mRpL48 – Mitochondrial ribosomal protein L48, isoform A in Drosophila melanogaster

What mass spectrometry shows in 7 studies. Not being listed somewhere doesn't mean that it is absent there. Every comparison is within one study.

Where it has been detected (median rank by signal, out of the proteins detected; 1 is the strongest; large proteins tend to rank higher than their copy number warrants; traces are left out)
- flight muscle  #1300 of 2200 (1 study)
- testis  #3000 of 5700 (1 study)
- larva  #3300 of 5100 (2 studies, 3100 to 3400)
- prepupa  #3800 of 6900 (1 study)

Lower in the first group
- POLγ exonuclease-deficient mtDNA mutator vs tamas wild-type control, in whole third instar Drosophila melanogaster larvae: 2.1-fold (n=4)
- Fl(2)d knockdown vs lacZ control knockdown, in Drosophila S2R+ cells: 1.6-fold (n=4)

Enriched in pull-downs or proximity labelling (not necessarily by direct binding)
- formaldehyde crosslinked vs non-crosslinked, in oligo-dT polyA+ RNA pull-downs from Drosophila S2 cells: quantified only in FA (n=3)

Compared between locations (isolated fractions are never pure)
- jump muscle vs flight muscle, in Drosophila melanogaster: 1.7-fold lower (n=2)